## PSMD13 (Proteasome 26S subunit, non-ATPase 13) in Chlorocebus sabaeus

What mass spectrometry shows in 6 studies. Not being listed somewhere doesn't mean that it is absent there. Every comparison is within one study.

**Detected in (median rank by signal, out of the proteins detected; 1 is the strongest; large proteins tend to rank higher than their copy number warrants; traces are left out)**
COS-7 cells — rank 750 of 7900 (1 study)
Vero E6 cells (Chlorocebus sabaeus with Severe acute respiratory syndrome coronavirus 2) — rank 680 of 2400 (5 studies, 400 to 1900)
Vero E6 cells — rank 2000 of 6100 (1 study)